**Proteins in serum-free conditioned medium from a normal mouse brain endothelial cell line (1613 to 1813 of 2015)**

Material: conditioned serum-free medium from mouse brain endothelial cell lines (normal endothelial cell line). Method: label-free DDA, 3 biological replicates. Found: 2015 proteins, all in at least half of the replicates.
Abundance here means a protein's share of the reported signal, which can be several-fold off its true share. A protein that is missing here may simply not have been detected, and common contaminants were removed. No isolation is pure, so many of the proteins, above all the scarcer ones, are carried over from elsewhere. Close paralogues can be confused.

| Rank | Gene | Protein name | Amount (ppm) | Annotated in |
| --- | --- | --- | --- | --- |
| 1613 | Gstm5 | Glutathione S-transferase Mu 5 | 9.9 | cytoplasm |
| 1614 | Mmp2 | 72 kDa type IV collagenase | 9.9 | secreted and extracellular space |
| 1615 | Epdr1 | Mammalian ependymin-related protein 1 | 9.8 | lysosome and secreted |
| 1616 | Tm9sf3 | Transmembrane 9 superfamily member 3 | 9.8 | membrane |
| 1617 | Lrpap1 | Alpha-2-macroglobulin receptor-associated protein | 9.8 | rough endoplasmic reticulum lumen and endoplasmic reticulum |
| 1618 | Stxbp2 | Syntaxin-binding protein 2 | 9.7 |  |
| 1619 | Kpna1 | Importin subunit alpha-5 | 9.7 | cytoplasm and nucleus |
| 1620 | Dhrs4 | Dehydrogenase/reductase SDR family member 4 | 9.7 | peroxisome |
| 1621 | Mapre3 | Microtubule-associated protein RP/EB family member 3 | 9.6 | cytoplasm and cytoskeleton |
| 1622 | Hagh | Hydroxyacylglutathione hydrolase, mitochondrial | 9.5 | mitochondrion and cytoplasm |
| 1623 | Fhl2 | Four and a half LIM domains protein 2 | 9.5 | cytoplasm and nucleus |
| 1624 | Eif2b4 | Translation initiation factor eIF2B subunit delta | 9.5 | cytoplasm and cytosol |
| 1625 | Eif2b3 | Eukaryotic translation initiation factor 2B, subunit 3 | 9.5 |  |
| 1626 | Slc38a10 | Solute carrier family 38 member 10 | 9.4 | membrane |
| 1627 | Ephx1 | Epoxide hydrolase 1 | 9.3 | microsome membrane and endoplasmic reticulum |
| 1628 | Srp72 | Signal recognition particle subunit SRP72 | 9.3 |  |
| 1629 | Hgs | Hepatocyte growth factor-regulated tyrosine kinase substrate | 9.3 | cytoplasm and early endosome membrane |
| 1630 | Wdr45b | WD repeat domain phosphoinositide-interacting protein 3 | 9.3 | preautophagosomal structure and lysosome |
| 1631 | Wdr26 | WD repeat-containing protein 26 | 9.3 | cytoplasm and nucleus |
| 1632 | Gdf6 | Growth/differentiation factor 6 | 9.2 | secreted |
| 1633 | Bcas2 | Pre-mRNA-splicing factor SPF27 | 9.2 | nucleus and nucleolus |
| 1634 | Impa2 | Inositol monophosphatase 2 | 9.2 | cytoplasm |
| 1635 | Epn2 | Epsin-2 | 9.2 | cytoplasm |
| 1636 | Cdc5l | Cell division cycle 5-like protein | 9.2 | nucleus and cytoplasm |
| 1637 | Casp6 | Caspase-6 | 9.2 | cytoplasm and nucleus |
| 1638 | Pcdhgb2 | Protocadherin gamma B2 | 9.1 |  |
| 1639 | Lrrfip1 | Leucine-rich repeat flightless-interacting protein 1 | 9.1 | nucleus and cytoplasm |
| 1640 | Atp1b1 | Sodium/potassium-transporting ATPase subunit beta-1 | 9 | cell membrane and apical cell membrane |
| 1641 | Pycr2 | Pyrroline-5-carboxylate reductase 2 | 9 | cytoplasm and mitochondrion |
| 1642 | P3h4 | Endoplasmic reticulum protein SC65 | 9 | endoplasmic reticulum |
| 1643 | Dtd2 | D-aminoacyl-tRNA deacylase 2 | 8.9 | cytoplasm |
| 1644 | Glipr2 | Golgi-associated plant pathogenesis-related protein 1 | 8.9 | Golgi |
| 1645 | Snw1 | SNW domain-containing protein 1 | 8.9 | nucleus |
| 1646 | Hspbp1 | Hsp70-binding protein 1 | 8.9 |  |
| 1647 | Chrd | Chordin | 8.9 | secreted |
| 1648 | P4ha2 | Prolyl 4-hydroxylase subunit alpha-2 | 8.8 | endoplasmic reticulum |
| 1649 | Srgap2 | SLIT-ROBO Rho GTPase-activating protein 2 | 8.8 | cell membrane and cell projection |
| 1650 | Ptpn12 | Tyrosine-protein phosphatase non-receptor type 12 | 8.8 | cytoplasm and cell junction |
| 1651 | Ogn | Mimecan | 8.8 | secreted and extracellular space |
| 1652 | Nsf | Vesicle-fusing ATPase | 8.8 | cytoplasm |
| 1653 | Spr | Sepiapterin reductase | 8.7 | cytoplasm |
| 1654 | Qsox2 | Sulfhydryl oxidase 2 | 8.7 | membrane |
| 1655 | Cotl1 | Coactosin-like protein | 8.7 | cytoplasm and cytoskeleton |
| 1656 | Chd4 | Chromodomain-helicase-DNA-binding protein 4 | 8.7 | nucleus and cytoplasm |
| 1657 | Esyt1 | Extended synaptotagmin-1 | 8.7 | endoplasmic reticulum and cell membrane |
| 1658 | Stxbp3 | Syntaxin-binding protein 3 | 8.7 | cytoplasm and cytosol |
| 1659 | Smarcc2 | SWI/SNF complex subunit SMARCC2 | 8.7 | nucleus |
| 1660 | Cstf2 | Cleavage stimulation factor subunit 2 | 8.6 | nucleus |
| 1661 | Nrdc | Nardilysin | 8.6 | mitochondrion and cell projection |
| 1662 | Ilf2 | Interleukin enhancer-binding factor 2 | 8.5 | nucleus and nucleolus |
| 1663 | Pin1 | Peptidyl-prolyl cis-trans isomerase NIMA-interacting 1 | 8.5 | nucleus and cytoplasm |
| 1664 | Bmper | BMP-binding endothelial regulator protein | 8.4 | secreted |
| 1665 | Eif1a | Eukaryotic translation initiation factor 1A | 8.4 | cytoplasm |
| 1666 | Ddx19b | RNA helicase | 8.3 |  |
| 1667 | Add2 | Beta-adducin | 8.3 | cytoplasm and cytoskeleton |
| 1668 | Qpct | Glutaminyl-peptide cyclotransferase | 8.3 | secreted |
| 1669 | Uso1 | General vesicular transport factor p115 | 8.3 | cytoplasm and cytosol |
| 1670 | Sec24c | Sec24 related gene family, member C (S. cerevisiae) | 8.2 |  |
| 1671 | Pfkp | ATP-dependent 6-phosphofructokinase, platelet type | 8.2 | cytoplasm |
| 1672 | Dnajb4 | DnaJ homolog subfamily B member 4 | 8.2 | cytoplasm and cell membrane |
| 1673 | Capn5 | Calpain-5 | 8.1 |  |
| 1674 | Eif4a2 | Eukaryotic initiation factor 4A-II | 8.1 |  |
| 1675 | P3h1 | Prolyl 3-hydroxylase 1 | 8.1 | endoplasmic reticulum and secreted |
| 1676 | Rasip1 | Ras-interacting protein 1 | 8.1 | cytoplasm and perinuclear region |
| 1677 | Ythdf2 | YTH domain-containing family protein 2 | 8.1 | cytoplasm and cytosol |
| 1678 | Luc7l2 | Putative RNA-binding protein Luc7-like 2 | 8.1 | nucleus and nucleoplasm |
| 1679 | Pspc1 | Paraspeckle component 1 | 8.1 | nucleus and nucleolus |
| 1680 | Gfpt1 | Glutamine--fructose-6-phosphate aminotransferase [isomerizing] 1 | 8.1 |  |
| 1681 | Ndrg3 | Protein NDRG3 | 8.1 |  |
| 1682 | Nmi | N-myc-interactor | 8.1 | cytoplasm and nucleus |
| 1683 | Map3k20 | Mitogen-activated protein kinase kinase kinase 20 | 8 | cytoplasm and nucleus |
| 1684 | Fkbp9 | Peptidyl-prolyl cis-trans isomerase FKBP9 | 8 | endoplasmic reticulum |
| 1685 | Bzw2 | eIF5-mimic protein 1 | 8 | cytoplasm |
| 1686 | Cks1b | Cyclin-dependent kinases regulatory subunit 1 | 8 |  |
| 1687 | Chil3 | Chitinase-like protein 3 | 7.9 | secreted and rough endoplasmic reticulum lumen |
| 1688 | Twf2 | Twinfilin-2 | 7.9 | cytoplasm and cytoskeleton |
| 1689 | Rpap3 | RNA polymerase II-associated protein 3 | 7.9 |  |
| 1690 | Clint1 | Clathrin interactor 1 | 7.9 | cytoplasm and perinuclear region |
| 1691 | Gnai3 | Guanine nucleotide-binding protein G(i) subunit alpha-3 | 7.8 | cytoplasm and cell membrane |
| 1692 | Srsf2 | Serine/arginine-rich splicing factor 2 | 7.8 | nucleus and nucleoplasm |
| 1693 | Mrto4 | mRNA turnover protein 4 homolog | 7.8 | nucleus and nucleolus |
| 1694 | Raly | RNA-binding protein Raly | 7.8 | nucleus |
| 1695 | Ptx3 | Pentraxin-related protein PTX3 | 7.8 | secreted |
| 1696 | Ptprg | protein-tyrosine-phosphatase | 7.8 |  |
| 1697 | Bud31 | Protein BUD31 homolog | 7.8 | nucleus |
| 1698 | Glt8d1 | Glycosyltransferase 8 domain-containing protein 1 | 7.8 | membrane |
| 1699 | Sec24a | Protein transport protein Sec24A | 7.8 | cytoplasmic vesicle and copii-coated vesicle membrane |
| 1700 | Lsm4 | U6 snRNA-associated Sm-like protein LSm4 | 7.7 | nucleus |
| 1701 | Cd14 | Monocyte differentiation antigen CD14 | 7.7 | cell membrane and secreted |
| 1702 | Rab14 | Ras-related protein Rab-14 | 7.6 | recycling endosome and early endosome membrane |
| 1703 | Nup50 | Nuclear pore complex protein Nup50 | 7.6 | nucleus and nuclear pore complex |
| 1704 | Parp1 | Poly [ADP-ribose] polymerase 1 | 7.6 | chromosome and nucleus |
| 1705 | Wdr77 | Methylosome protein WDR77 | 7.6 | nucleus and cytoplasm |
| 1706 | Immt | MICOS complex subunit Mic60 | 7.4 | mitochondrion |
| 1707 | Pck2 | Phosphoenolpyruvate carboxykinase [GTP], mitochondrial | 7.4 | mitochondrion |
| 1708 | Racgap1 | Rac GTPase-activating protein 1 | 7.4 | nucleus and cytoplasm |
| 1709 | Nup93 | Nuclear pore complex protein Nup93 | 7.4 | nucleus and nuclear pore complex |
| 1710 | Bdnf | Neurotrophic factor BDNF precursor form | 7.3 | secreted |
| 1711 | Myh11 | Myosin-11 | 7.3 | melanosome and cytoplasm |
| 1712 | Xrn2 | 5'-3' exoribonuclease 2 | 7.2 | nucleus and nucleolus |
| 1713 | Pcnp | PEST proteolytic signal-containing nuclear protein | 7.2 | nucleus |
| 1714 | Hsbp1 | Heat shock factor-binding protein 1 | 7.2 | nucleus |
| 1715 | Bag3 | BAG family molecular chaperone regulator 3 | 7.2 | nucleus and cytoplasm |
| 1716 | Nans | N-acetylneuraminate-9-phosphate synthase | 7.2 | cytoplasm |
| 1717 | Sra1 | Steroid receptor RNA activator 1 | 7.2 | nucleus and cytoplasm |
| 1718 | Hnrnpul1 | Heterogeneous nuclear ribonucleoprotein U-like protein 1 | 7.1 | nucleus |
| 1719 | Trip6 | Thyroid receptor-interacting protein 6 | 7.1 | cytoplasm and cytoskeleton |
| 1720 | Igfbp6 | Insulin-like growth factor-binding protein 6 | 7.1 | secreted |
| 1721 | Mcmbp | Mini-chromosome maintenance complex-binding protein | 7.1 | nucleus |
| 1722 | Ipo9 | Importin-9 | 7 | cytoplasm and nucleus |
| 1723 | Trap1 | Heat shock protein 75 kDa, mitochondrial | 7 | mitochondrion |
| 1724 | Snrpc | U1 small nuclear ribonucleoprotein C | 7 | nucleus |
| 1725 | Asns | Asparagine synthetase [glutamine-hydrolyzing] | 7 |  |
| 1726 | Pym1 | Partner of Y14 and mago | 7 | cytoplasm and nucleus |
| 1727 | Rab6a | Ras-related protein Rab-6A | 6.9 | Golgi and cytoplasmic vesicle |
| 1728 | Cobll1 | Cordon-bleu protein-like 1 | 6.9 |  |
| 1729 | Boc | Brother of CDO | 6.9 | membrane |
| 1730 | Sf3b2 | Splicing factor 3B subunit 2 | 6.9 | nucleus |
| 1731 | Vdac3 | Non-selective voltage-gated ion channel VDAC3 | 6.8 | mitochondrion and membrane |
| 1732 | Grhpr | Glyoxylate reductase/hydroxypyruvate reductase | 6.8 |  |
| 1733 | Ube2z | Ubiquitin-conjugating enzyme E2 Z | 6.8 | cytoplasm and nucleus |
| 1734 | Eps15 | Epidermal growth factor receptor substrate 15 | 6.8 | cytoplasm and cell membrane |
| 1735 | Ccdc22 | Coiled-coil domain-containing protein 22 | 6.8 | endosome and cytoplasm |
| 1736 | Cux1 | Homeobox protein cut-like 1 | 6.8 | nucleus |
| 1737 | Clasp1 | CLIP-associating protein 1 | 6.7 | cytoplasm and cytoskeleton |
| 1738 | Cgn | Cingulin | 6.7 | cell junction and tight junction |
| 1739 | Nfu1 | NFU1 iron-sulfur cluster scaffold homolog, mitochondrial | 6.7 | mitochondrion and cytoplasm |
| 1740 | Fam114a1 | Protein Noxp20 | 6.7 | cytoplasm |
| 1741 | Cul5 | Cullin-5 | 6.7 | nucleus |
| 1742 | Mars1 | Methionine--tRNA ligase, cytoplasmic | 6.6 | cytoplasm and cytosol |
| 1743 | Ube3a | Ubiquitin-protein ligase E3A | 6.6 | cytoplasm and nucleus |
| 1744 | Os9 | Protein OS-9 | 6.6 | endoplasmic reticulum |
| 1745 | Phb1 | Prohibitin 1 | 6.6 | mitochondrion and nucleus |
| 1746 | Ctbp1 | C-terminal-binding protein 1 | 6.5 | cytoplasm and nucleus |
| 1747 | Ppm1b | Protein phosphatase 1B | 6.5 | cytoplasm and cytosol |
| 1748 | Dst | Dystonin | 6.5 | cytoplasm and cytoskeleton |
| 1749 | Uchl1 | Ubiquitin carboxyl-terminal hydrolase isozyme L1 | 6.4 | cytoplasm and endoplasmic reticulum |
| 1750 | Elp4 | Elongator complex protein 4 | 6.4 | cytoplasm and nucleus |
| 1751 | Scrn1 | Secernin-1 | 6.3 | cytoplasm |
| 1752 | Hmgb3 | High mobility group protein B3 | 6.3 | nucleus and chromosome |
| 1753 | Rcn3 | Reticulocalbin-3 | 6.3 | endoplasmic reticulum |
| 1754 | Lrrc47 | Leucine-rich repeat-containing protein 47 | 6.3 |  |
| 1755 | Nqo2 | Ribosyldihydronicotinamide dehydrogenase [quinone] | 6.3 | cytoplasm |
| 1756 | Nanp | N-acylneuraminate-9-phosphatase | 6.3 |  |
| 1757 | Aacs | Acetoacetyl-CoA synthetase | 6.3 | cytoplasm and cytosol |
| 1758 | Mri1 | Methylthioribose-1-phosphate isomerase | 6.3 | cytoplasm and nucleus |
| 1759 | Gcnt1 | Beta-1,3-galactosyl-O-glycosyl-glycoprotein beta-1,6-N-acetylglucosaminyltransferase | 6.3 | Golgi |
| 1760 | Atxn2 | Ataxin-2 | 6.3 | cytoplasm |
| 1761 | Hsd17b4 | Peroxisomal multifunctional enzyme type 2 | 6.2 | peroxisome |
| 1762 | Hdhd2 | Haloacid dehalogenase-like hydrolase domain-containing protein 2 | 6.2 |  |
| 1763 | Vps36 | Vacuolar protein-sorting-associated protein 36 | 6.2 | cytoplasm and endosome |
| 1764 | Ranbp2 | E3 SUMO-protein ligase RanBP2 | 6.2 | nucleus and nuclear pore complex |
| 1765 | Arhgef1 | Rho guanine nucleotide exchange factor 1 | 6.2 | cytoplasm and membrane |
| 1766 | Znrd2 | Protein ZNRD2 | 6.1 | cytoplasm |
| 1767 | Kdm1a | Lysine-specific histone demethylase 1A | 6.1 | nucleus and chromosome |
| 1768 | Rbm17 | Splicing factor 45 | 6 | nucleus |
| 1769 | Pbk | Lymphokine-activated killer T-cell-originated protein kinase | 6 |  |
| 1770 | Wbp2 | WW domain-binding protein 2 | 6 | cytoplasm and nucleus |
| 1771 | Sema6d | Semaphorin-6D | 6 | cell membrane |
| 1772 | Hook3 | Protein Hook homolog 3 | 6 | cytoplasm and cytoskeleton |
| 1773 | Plxna1 | Plexin-A1 | 6 | cell membrane |
| 1774 | Uap1 | UDP-N-acetylhexosamine pyrophosphorylase | 6 | cytoplasm and cytosol |
| 1775 | Cops8 | COP9 signalosome complex subunit 8 | 5.9 | cytoplasm and nucleus |
| 1776 | Cd55 | Complement decay-accelerating factor, GPI-anchored | 5.9 | cell membrane |
| 1777 | Crmp1 | Dihydropyrimidinase-related protein 1 | 5.9 | cytoplasm and cytoskeleton |
| 1778 | Vps4a | Vacuolar protein sorting-associated protein 4A | 5.9 | late endosome membrane and midbody |
| 1779 | Gpd1l | Glycerol-3-phosphate dehydrogenase 1-like protein | 5.9 | cytoplasm |
| 1780 | Ifi30 | Gamma-interferon-inducible lysosomal thiol reductase | 5.9 | secreted and lysosome |
| 1781 | Mpi | Mannose-6-phosphate isomerase | 5.9 | cytoplasm |
| 1782 | Gtf2f2 | General transcription factor IIF subunit 2 | 5.9 | nucleus |
| 1783 | Elac2 | Zinc phosphodiesterase ELAC protein 2 | 5.9 | mitochondrion and nucleus |
| 1784 | Uba6 | Ubiquitin-like modifier-activating enzyme 6 | 5.8 |  |
| 1785 | Pdgfrl | Platelet-derived growth factor receptor-like protein | 5.8 | secreted |
| 1786 | Prkaa1 | 5'-AMP-activated protein kinase catalytic subunit alpha-1 | 5.8 | cytoplasm and nucleus |
| 1787 | Col11a1 | Collagen alpha-1(XI) chain | 5.8 | secreted and extracellular space |
| 1788 | Dock9 | Dedicator of cytokinesis protein 9 | 5.8 | endomembrane system |
| 1789 | Pds5b | Sister chromatid cohesion protein PDS5 homolog B | 5.8 | nucleus |
| 1790 | Olfml3 | Olfactomedin-like protein 3 | 5.7 | secreted |
| 1791 | Ubfd1 | Ubiquitin domain-containing protein UBFD1 | 5.7 |  |
| 1792 | Sord | Sorbitol dehydrogenase | 5.6 | mitochondrion and cell projection |
| 1793 | Golgb1 | Golgi autoantigen, golgin subfamily b, macrogolgin 1 | 5.6 |  |
| 1794 | Ppwd1 | Peptidylprolyl isomerase domain and WD repeat-containing protein 1 | 5.6 | nucleus |
| 1795 | Birc6 | Dual E2 ubiquitin-conjugating enzyme/E3 ubiquitin-protein ligase BIRC6 | 5.6 | Golgi and endosome |
| 1796 | Slit3 | Slit homolog 3 protein | 5.6 | secreted |
| 1797 | Aimp2 | Aminoacyl tRNA synthase complex-interacting multifunctional protein 2 | 5.6 | cytoplasm and cytosol |
| 1798 | Rida | 2-iminobutanoate/2-iminopropanoate deaminase | 5.5 | cytoplasm and nucleus |
| 1799 | Pofut1 | GDP-fucose protein O-fucosyltransferase 1 | 5.5 | endoplasmic reticulum |
| 1800 | Myct1 | Myc target protein 1 | 5.5 | nucleus |
| 1801 | Abcf1 | ATP-binding cassette sub-family F member 1 | 5.5 | cytoplasm and nucleus |
| 1802 | Ece1 | Endothelin-converting enzyme 1 | 5.5 | cell membrane |
| 1803 | Fam98b | Protein FAM98B | 5.4 | nucleus and cytoplasm |
| 1804 | Dpp9 | Dipeptidyl peptidase 9 | 5.4 | cytoplasm and cytosol |
| 1805 | Cfdp1 | Craniofacial development protein 1 | 5.4 | chromosome and centromere |
| 1806 | Dcn | Decorin | 5.4 | secreted and extracellular space |
| 1807 | Dync1li2 | Cytoplasmic dynein 1 light intermediate chain 2 | 5.3 | cytoplasm and cytoskeleton |
| 1808 | Hyal1 | Hyaluronidase-1 | 5.3 | secreted and lysosome |
| 1809 | Kif23 | Kinesin-like protein KIF23 | 5.3 | nucleus and cytoplasm |
| 1810 | Pitrm1 | Presequence protease, mitochondrial | 5.3 | mitochondrion |
| 1811 | Pacs1 | Phosphofurin acidic cluster sorting protein 1 | 5.2 | Golgi |
| 1812 | Ugdh | UDP-glucose 6-dehydrogenase | 5.2 |  |
| 1813 | Pmm2 | Phosphomannomutase 2 | 5.2 | cytoplasm |